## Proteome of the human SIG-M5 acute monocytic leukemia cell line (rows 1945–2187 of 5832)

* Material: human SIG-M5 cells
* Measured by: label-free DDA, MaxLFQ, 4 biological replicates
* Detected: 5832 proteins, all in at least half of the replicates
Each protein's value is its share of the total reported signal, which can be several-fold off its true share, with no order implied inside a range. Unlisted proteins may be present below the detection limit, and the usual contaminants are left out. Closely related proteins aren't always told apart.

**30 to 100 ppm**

| gene | accession | description |
| --- | --- | --- |
| AAMP | Q13685 | Angio-associated migratory cell protein |
| AATF | Q9NY61 | Protein AATF |
| ACAA1 | P09110 | 3-ketoacyl-CoA thiolase, peroxisomal |
| ACSL3 | O95573 | Fatty acid CoA ligase Acsl3 |
| AGO2 | Q9UKV8 | Protein argonaute-2 |
| AKAP8 | O43823 | A-kinase anchor protein 8 |
| ANKRD44 | Q8N8A2 | Serine/threonine-protein phosphatase 6 regulatory ankyrin repeat subunit B |
| APPL1 | Q9UKG1 | DCC-interacting protein 13-alpha |
| ARMC6 | Q6NXE6 | Armadillo repeat-containing protein 6 |
| ASH2L | Q9UBL3 | Set1/Ash2 histone methyltransferase complex subunit ASH2 |
| ATL2 | Q8NHH9 | Atlastin-2 |
| BCAS2 | O75934 | Pre-mRNA-splicing factor SPF27 |
| BCAT2 | O15382 | Branched-chain-amino-acid aminotransferase, mitochondrial |
| BCL2L13 | Q9BXK5 | Bcl-2-like protein 13 |
| BDH1 | Q02338 | D-beta-hydroxybutyrate dehydrogenase, mitochondrial |
| BRAT1 | Q6PJG6 | Integrator complex assembly factor BRAT1 |
| BRCC3 | P46736 | Lys-63-specific deubiquitinase BRCC36 |
| CARM1 | Q86X55 | Histone-arginine methyltransferase CARM1 |
| CBFB | Q13951 | Core-binding factor subunit beta |
| CBL | P22681 | E3 ubiquitin-protein ligase CBL |
| CCDC12 | Q8WUD4 | Coiled-coil domain-containing protein 12 |
| CCDC6 | Q16204 | Coiled-coil domain-containing protein 6 |
| CCDC88A | Q3V6T2 | Girdin |
| CD2AP | Q9Y5K6 | CD2-associated protein |
| CD63 | P08962 | CD63 antigen |
| CDK5RAP3 | Q96JB5 | CDK5 regulatory subunit-associated protein 3 |
| CHCHD4 | Q8N4Q1 | Mitochondrial intermembrane space import and assembly protein 40 |
| CHI3L1 | P36222 | Chitinase-3-like protein 1 |
| CISD2 | Q8N5K1 | CDGSH iron-sulfur domain-containing protein 2 |
| CLASP1 | Q7Z460 | CLIP-associating protein 1 |
| CLPP | Q16740 | ATP-dependent Clp protease proteolytic subunit, mitochondrial |
| CNPY3 | Q9BT09 | Protein canopy homolog 3 |
| CPNE3 | O75131 | Copine-3 |
| CRNKL1 | Q9BZJ0 | Crooked neck-like protein 1 |
| CSTF1 | Q05048 | Cleavage stimulation factor subunit 1 |
| CSTF2 | P33240 | Cleavage stimulation factor subunit 2 |
| CSTF2T | Q9H0L4 | Cleavage stimulation factor subunit 2 tau variant |
| CSTF3 | Q12996 | Cleavage stimulation factor subunit 3 |
| CTNNA1 | P35221 | Catenin alpha-1 |
| CTNNBL1 | Q8WYA6 | Beta-catenin-like protein 1 |
| CTSS | P25774 | Cathepsin S |
| CWC22 | Q9HCG8 | Pre-mRNA-splicing factor CWC22 homolog |
| CWF19L1 | Q69YN2 | CWF19-like protein 1 |
| DAD1 | P61803 | Dolichyl-diphosphooligosaccharide--protein glycosyltransferase subunit DAD1 |
| DBR1 | Q9UK59 | Lariat debranching enzyme |
| DCK | P27707 | Deoxycytidine kinase |
| DDI2 | Q5TDH0 | Protein DDI1 homolog 2 |
| DDX10 | Q13206 | Probable ATP-dependent RNA helicase DDX10 |
| DDX50 | Q9BQ39 | ATP-dependent RNA helicase DDX50 |
| DDX51 | Q8N8A6 | ATP-dependent RNA helicase DDX51 |
| DDX52 | Q9Y2R4 | Probable ATP-dependent RNA helicase DDX52 |
| DERA | Q9Y315 | Deoxyribose-phosphate aldolase |
| DHFR | P00374 | Dihydrofolate reductase |
| DHX38 | Q92620 | Pre-mRNA-splicing factor ATP-dependent RNA helicase PRP16 |
| DIABLO | Q9NR28 | Diablo IAP-binding mitochondrial protein |
| DIMT1 | Q9UNQ2 | Dimethyladenosine transferase |
| DPF2 | Q92785 | Zinc finger protein ubi-d4 |
| DPP9 | Q86TI2 | Dipeptidyl peptidase 9 |
| E9PSI1 | E9PSI1 | Transmembrane 9 superfamily member |
| EDC3 | Q96F86 | Enhancer of mRNA-decapping protein 3 |
| EIF2B4 | Q9UI10 | Translation initiation factor eIF2B subunit delta |
| ELF1 | P32519 | ETS-related transcription factor Elf-1 |
| EPS15L1 | Q9UBC2 | Epidermal growth factor receptor substrate 15-like 1 |
| EXOSC6 | Q5RKV6 | Exosome complex component MTR3 |
| FAM50A | Q14320 | Protein FAM50A |
| FIP1L1 | Q6UN15 | Pre-mRNA 3'-end-processing factor FIP1 |
| FLOT1 | O75955 | Flotillin-1 |
| GAA | P10253 | Lysosomal alpha-glucosidase |
| GABARAPL2 | P60520 | Gamma-aminobutyric acid receptor-associated protein-like 2 |
| GFUS | Q13630 | GDP-L-fucose synthase |
| GNAS | P63092 | Guanine nucleotide-binding protein G(s) subunit alpha isoforms short |
| GOLIM4 | O00461 | Golgi integral membrane protein 4 |
| GOLPH3 | Q9H4A6 | Golgi phosphoprotein 3 |
| GPATCH4 | Q5T3I0 | G patch domain-containing protein 4 |
| GPD1L | Q8N335 | Glycerol-3-phosphate dehydrogenase 1-like protein |
| GPHN | Q9NQX3 | Gephyrin |
| GPX4 | P36969 | Phospholipid hydroperoxide glutathione peroxidase GPX4 |
| GSDMD | P57764 | Gasdermin-D |
| GTF2F1 | P35269 | General transcription factor IIF subunit 1 |
| GUSB | P08236 | Beta-glucuronidase |
| HMBS | P08397 | Porphobilinogen deaminase |
| HMGCS1 | Q01581 | Hydroxymethylglutaryl-CoA synthase, cytoplasmic |
| HMMR | O75330 | Hyaluronan mediated motility receptor |
| HNRNPLL | Q8WVV9 | Heterogeneous nuclear ribonucleoprotein L-like |
| IKBKG | Q9Y6K9 | NF-kappa-B essential modulator |
| IREB2 | P48200 | Iron-responsive element-binding protein 2 |
| IRF8 | Q02556 | Interferon regulatory factor 8 |
| IRS2 | Q9Y4H2 | Insulin receptor substrate 2 |
| JPT2 | Q9H910 | Jupiter microtubule associated homolog 2 |
| KRR1 | Q13601 | KRR1 small subunit processome component homolog |
| LAMP5 | Q9UJQ1 | Lysosome-associated membrane glycoprotein 5 |
| LAMTOR1 | Q6IAA8 | Ragulator complex protein LAMTOR1 |
| LARP4 | Q71RC2 | La-related protein 4 |
| LIMA1 | Q9UHB6 | LIM domain and actin-binding protein 1 |
| LPCAT2 | Q7L5N7 | Lysophosphatidylcholine acyltransferase 2 |
| LRBA | P50851 | Lipopolysaccharide-responsive and beige-like anchor protein |
| LSG1 | Q9H089 | Large subunit GTPase 1 homolog |
| LSM8 | O95777 | U6 snRNA-associated Sm-like protein LSm8 |
| MAP2K2 | P36507 | Dual specificity mitogen-activated protein kinase kinase 2 |
| MEPCE | Q7L2J0 | 7SK snRNA methylphosphate capping enzyme |
| METTL13 | Q8N6R0 | eEF1A lysine and N-terminal methyltransferase |
| MGST3 | O14880 | Glutathione S-transferase 3, mitochondrial |
| MIPEP | Q99797 | Mitochondrial intermediate peptidase |
| MPST | P25325 | 3-mercaptopyruvate sulfurtransferase |
| MRI1 | Q9BV20 | Methylthioribose-1-phosphate isomerase |
| MRPL1 | Q9BYD6 | Large ribosomal subunit protein uL1m |
| MRPL13 | Q9BYD1 | Large ribosomal subunit protein uL13m |
| MRPL14 | Q6P1L8 | Large ribosomal subunit protein uL14m |
| MRPL15 | Q9P015 | Large ribosomal subunit protein uL15m |
| MRPL45 | Q9BRJ2 | Large ribosomal subunit protein mL45 |
| MRPL49 | Q13405 | Large ribosomal subunit protein mL49 |
| MRPL53 | Q96EL3 | Large ribosomal subunit protein mL53 |
| MRPL9 | Q9BYD2 | Large ribosomal subunit protein bL9m |
| MSTO1 | Q9BUK6 | Protein misato homolog 1 |
| MTOR | P42345 | Serine/threonine-protein kinase mTOR |
| MTPAP | Q9NVV4 | Poly(A) RNA polymerase, mitochondrial |
| MTX2 | O75431 | Metaxin-2 |
| MYDGF | Q969H8 | Myeloid-derived growth factor |
| MYG1 | Q9HB07 | MYG1 exonuclease |
| NAV3 | Q8IVL0 | Neuron navigator 3 |
| NCOR1 | O75376 | Nuclear receptor corepressor 1 |
| NDRG3 | Q9UGV2 | Protein NDRG3 |
| NDUFA6 | P56556 | NADH dehydrogenase [ubiquinone] 1 alpha subcomplex subunit 6 |
| NDUFA7 | O95182 | NADH dehydrogenase [ubiquinone] 1 alpha subcomplex subunit 7 |
| NDUFB6 | O95139 | NADH dehydrogenase [ubiquinone] 1 beta subcomplex subunit 6 |
| NFKB1 | P19838 | Nuclear factor NF-kappa-B p105 subunit |
| NFS1 | Q9Y697 | Cysteine desulfurase |
| NIPSNAP2 | O75323 | Protein NipSnap homolog 2 |
| NSDHL | Q15738 | Sterol-4-alpha-carboxylate 3-dehydrogenase, decarboxylating |
| NT5DC1 | Q5TFE4 | 5'-nucleotidase domain-containing protein 1 |
| NUDT1 | P36639 | Oxidized purine nucleoside triphosphate hydrolase |
| OSGEP | Q9NPF4 | tRNA N6-adenosine threonylcarbamoyltransferase |
| PAIP1 | Q9H074 | Polyadenylate-binding protein-interacting protein 1 |
| PAPOLA | P51003 | Poly(A) polymerase alpha |
| PBDC1 | Q9BVG4 | Protein PBDC1 |
| PCID2 | Q5JVF3 | PCI domain-containing protein 2 |
| PDHX | O00330 | Pyruvate dehydrogenase protein X component, mitochondrial |
| PDIA5 | Q14554 | Protein disulfide-isomerase A5 |
| PDXDC1 | Q6P996 | Pyridoxal-dependent decarboxylase domain-containing protein 1 |
| PECAM1 | P16284 | Platelet endothelial cell adhesion molecule |
| PGP | A6NDG6 | Glycerol-3-phosphate phosphatase |
| PICALM | Q13492 | Phosphatidylinositol-binding clathrin assembly protein |
| PIGS | Q96S52 | GPI-anchor transamidase component PIGS |
| PIK3R1 | P27986 | Phosphatidylinositol 3-kinase regulatory subunit alpha |
| PLAUR | Q03405 | Urokinase plasminogen activator surface receptor |
| POFUT1 | Q9H488 | GDP-fucose protein O-fucosyltransferase 1 |
| POLE3 | Q9NRF9 | DNA polymerase epsilon subunit 3 |
| POLR1B | Q9H9Y6 | DNA-directed RNA polymerase I subunit RPA2 |
| POLR2E | P19388 | DNA-directed RNA polymerases I, II, and III subunit RPABC1 |
| POLRMT | O00411 | DNA-directed RNA polymerase, mitochondrial |
| PPAN | Q9NQ55 | Suppressor of SWI4 1 homolog |
| PPIH | O43447 | Peptidyl-prolyl cis-trans isomerase H |
| PPP1CC | P36873 | Serine/threonine-protein phosphatase PP1-gamma catalytic subunit |
| PPP1R18 | Q6NYC8 | Phostensin |
| PPP2R1B | P30154 | Serine/threonine-protein phosphatase 2A 65 kDa regulatory subunit A beta isoform |
| PPP4R2 | Q9NY27 | Serine/threonine-protein phosphatase 4 regulatory subunit 2 |
| PPP4R3A | Q6IN85 | Serine/threonine-protein phosphatase 4 regulatory subunit 3A |
| PRKAA1 | Q13131 | 5'-AMP-activated protein kinase catalytic subunit alpha-1 |
| PRRC2A | P48634 | Protein PRRC2A |
| PSMB10 | P40306 | Proteasome subunit beta type-10 |
| PSME3IP1 | Q9GZU8 | PSME3-interacting protein |
| PSMG1 | O95456 | Proteasome assembly chaperone 1 |
| PTBP3 | O95758 | Polypyrimidine tract-binding protein 3 |
| PTCD1 | O75127 | Pentatricopeptide repeat-containing protein 1, mitochondrial |
| PTGES2 | Q9H7Z7 | Prostaglandin E synthase 2 |
| PTPN7 | P35236 | Tyrosine-protein phosphatase non-receptor type 7 |
| PXK | Q7Z7A4 | PX domain-containing protein kinase-like protein |
| PYCR1 | P32322 | Pyrroline-5-carboxylate reductase 1, mitochondrial |
| RAB11FIP1 | Q6WKZ4 | Rab11 family-interacting protein 1 |
| RAB27A | P51159 | Ras-related protein Rab-27A |
| RABGGTA | Q92696 | Geranylgeranyl transferase type-2 subunit alpha |
| RASSF2 | P50749 | Ras association domain-containing protein 2 |
| RBBP6 | Q7Z6E9 | E3 ubiquitin-protein ligase RBBP6 |
| RBM34 | P42696 | RNA-binding protein 34 |
| RBM6 | P78332 | RNA-binding protein 6 |
| RCOR1 | Q9UKL0 | REST corepressor 1 |
| RHOT2 | Q8IXI1 | Mitochondrial Rho GTPase 2 |
| RPIA | P49247 | Ribose-5-phosphate isomerase |
| RPRD2 | Q5VT52 | Regulation of nuclear pre-mRNA domain-containing protein 2 |
| RRP15 | Q9Y3B9 | RRP15-like protein |
| RTN3 | O95197 | Reticulon-3 |
| S100A8 | P05109 | Protein S100-A8 |
| SCAF4 | O95104 | SR-related and CTD-associated factor 4 |
| SCAMP1 | O15126 | Secretory carrier-associated membrane protein 1 |
| SCFD1 | Q8WVM8 | Sec1 family domain-containing protein 1 |
| SCO1 | O75880 | Protein SCO1 homolog, mitochondrial |
| SCYL1 | Q96KG9 | N-terminal kinase-like protein |
| SDAD1 | Q9NVU7 | Protein SDA1 homolog |
| SEC24D | O94855 | Protein transport protein Sec24D |
| SEH1L | Q96EE3 | Nucleoporin SEH1 |
| SEL1L | Q9UBV2 | Protein sel-1 homolog 1 |
| SEPHS1 | P49903 | Selenide, water dikinase 1 |
| SETD3 | Q86TU7 | Actin-histidine N-methyltransferase |
| SKIC2 | Q15477 | Superkiller complex protein 2 |
| SMAP | O00193 | Small acidic protein |
| SMNDC1 | O75940 | Survival of motor neuron-related-splicing factor 30 |
| SMPD4 | Q9NXE4 | Sphingomyelin phosphodiesterase 4 |
| SNRPF | P62306 | Small nuclear ribonucleoprotein F |
| SPAG7 | O75391 | Sperm-associated antigen 7 |
| SPCS2 | Q15005 | Signal peptidase complex subunit 2 |
| SPECC1 | Q5M775 | Cytospin-B |
| SQSTM1 | Q13501 | Sequestosome-1 |
| SRGAP2 | O75044 | SLIT-ROBO Rho GTPase-activating protein 2 |
| STAG2 | Q8N3U4 | Cohesin subunit SA-2 |
| STAT6 | P42226 | Signal transducer and activator of transcription 6 |
| STRN | O43815 | Striatin |
| SUGP2 | Q8IX01 | SURP and G-patch domain-containing protein 2 |
| SURF6 | O75683 | Surfeit locus protein 6 |
| TACC3 | Q9Y6A5 | Transforming acidic coiled-coil-containing protein 3 |
| TBC1D15 | Q8TC07 | TBC1 domain family member 15 |
| TEX10 | Q9NXF1 | Testis-expressed protein 10 |
| TFIP11 | Q9UBB9 | Tuftelin-interacting protein 11 |
| TIA1 | P31483 | Cytotoxic granule associated RNA binding protein TIA1 |
| TIGAR | Q9NQ88 | Fructose-2,6-bisphosphatase TIGAR |
| TM9SF3 | Q9HD45 | Transmembrane 9 superfamily member 3 |
| TONSL | Q96HA7 | Tonsoku-like protein |
| TP53BP1 | Q12888 | TP53-binding protein 1 |
| TRAPPC3 | O43617 | Trafficking protein particle complex subunit 3 |
| TST | Q16762 | Thiosulfate sulfurtransferase |
| TUBA1A | Q71U36 | Tubulin alpha-1A chain |
| TUBA1C | Q9BQE3 | Tubulin alpha-1C chain |
| TUBGCP2 | Q9BSJ2 | Gamma-tubulin complex component 2 |
| TXLNG | Q9NUQ3 | Gamma-taxilin |
| TXN2 | Q99757 | Thioredoxin, mitochondrial |
| UBE2V2 | Q15819 | Ubiquitin-conjugating enzyme E2 variant 2 |
| UBE3A | Q05086 | Ubiquitin-protein ligase E3A |
| UBL5 | Q9BZL1 | Ubiquitin-like protein 5 |
| UPF2 | Q9HAU5 | Regulator of nonsense transcripts 2 |
| UTP3 | Q9NQZ2 | Something about silencing protein 10 |
| VAPB | O95292 | Vesicle-associated membrane protein-associated protein B/C |
| VPS26B | Q4G0F5 | Vacuolar protein sorting-associated protein 26B |
| VTA1 | Q9NP79 | Vacuolar protein sorting-associated protein VTA1 homolog |
| WASHC5 | Q12768 | WASH complex subunit 5 |
| WDFY1 | Q8IWB7 | WD repeat and FYVE domain-containing protein 1 |
| WDR46 | O15213 | WD repeat-containing protein 46 |
| WDR74 | Q6RFH5 | WD repeat-containing protein 74 |
| WIPF1 | O43516 | WAS/WASL-interacting protein family member 1 |
| XPC | Q01831 | DNA repair protein complementing XP-C cells |
| XPO4 | Q9C0E2 | Exportin-4 |
| ZC3H18 | Q86VM9 | Zinc finger CCCH domain-containing protein 18 |
| ZNF598 | Q86UK7 | E3 ubiquitin-protein ligase ZNF598 |
| ZNF622 | Q969S3 | Cytoplasmic 60S subunit biogenesis factor ZNF622 |
| ZPR1 | O75312 | Zinc finger protein ZPR1 |